**EIF4A1, Eukaryotic initiation factor 4A-1, Arabidopsis thaliana**

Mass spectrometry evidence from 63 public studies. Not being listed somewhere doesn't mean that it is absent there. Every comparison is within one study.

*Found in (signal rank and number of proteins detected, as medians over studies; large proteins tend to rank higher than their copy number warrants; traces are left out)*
seed  no. 100 of 4600 (2 studies, 98 to 110)
embryo  no. 73 of 1900 (1 study)
root  no. 130 of 5700 (6 studies, 42 to 320)
rosette  no. 120 of 3100 (4 studies, 74 to 290)
shoot  no. 150 of 4400 (5 studies, 73 to 940)
seedling  no. 140 of 3800 (18 studies, middle half 100 to 360)
seedling (Arabidopsis thaliana with Actinacidiphila cocklensis)  no. 130 of 2400 (1 study)
seedling (Arabidopsis thaliana with Actinacidiphila bryophytorum)  no. 130 of 2400 (1 study)
leaf epidermis (Arabidopsis thaliana with Fusarium graminearum)  no. 260 of 3600 (1 study)
leaf  no. 240 of 2700 (12 studies, middle half 150 to 330)
leaf epidermis  no. 340 of 3700 (1 study)
whole plant  no. 460 of 4600 (5 studies, 65 to 2100)
mature pollen  no. 530 of 3700 (1 study)
cell suspension culture  no. 990 of 4800 (1 study)

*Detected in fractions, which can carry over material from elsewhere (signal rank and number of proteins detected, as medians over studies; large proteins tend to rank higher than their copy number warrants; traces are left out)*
cotyledon, soluble fraction  no. 43 of 1800 (1 study)
leaf, Golgi apparatus  no. 50 of 730 (1 study)
cultured cells, clathrin-coated vesicles  no. 120 of 3400 (1 study)
leaf, ammonium sulfate fraction  no. 87 of 1300 (1 study)
leaf, endogenous peptides  no. 35 of 180 (1 study)
leaf, thylakoid membranes  no. 130 of 2000 (1 study)
chloroplasts  no. 180 of 3700 (1 study)
root, plasma membrane  no. 330 of 4800 (1 study)
hypocotyl, membranes  no. 150 of 910 (1 study)
leaf, cell wall  no. 260 of 2300 (1 study)
shoot, thylakoids  no. 350 of 2600 (1 study)
inflorescence, nuclei-enriched extract  no. 560 of 3200 (1 study)
hypocotyl, cytosol  no. 760 of 2900 (1 study)
cell suspension culture, soluble fraction  no. 1800 of 6000 (1 study)

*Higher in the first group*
endogenous peptides extracted from leaves of 6-week-old Arabidopsis thaliana plants; top1top2 double knockout vs wild type Col-0: 1.6x (n=3)
roots of Arabidopsis thaliana seedlings; G. diazotrophicus PAL5 volatiles (21 days) vs no volatiles: 1.7x (n=3)

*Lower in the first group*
Arabidopsis thaliana Col-0 plants; carbon starvation vs control with carbon: 1.7x (n=4)
Arabidopsis thaliana plants; nitrogen starvation vs control with nitrogen, in atg8 nine-gene mutant: 1.5x (n=4)

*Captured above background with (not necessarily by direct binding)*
anti-GFP pull-downs from Arabidopsis thaliana root cultures expressing SCE1-mVenus; SCE1-mVenus pull-down vs VAM3-mVenus and SHR-mVenus negative-control pull-downs: 13x (n=3)